**Chlorocebus sabaeus Poly [ADP-ribose] polymerase (ZC3HAV1) [A0A0D9R833]**

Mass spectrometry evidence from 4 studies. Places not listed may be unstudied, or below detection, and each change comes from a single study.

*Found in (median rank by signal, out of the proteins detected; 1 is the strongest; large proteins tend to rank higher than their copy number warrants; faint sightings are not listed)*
Vero E6 cells (Chlorocebus sabaeus with Severe acute respiratory syndrome coronavirus 2) | rank 790 of 4400 (3 studies, 480 to 2000)
Vero E6 cells | rank 1300 of 5100 (2 studies, 680 to 2000)
COS-7 cells | rank 2000 of 7900 (1 study)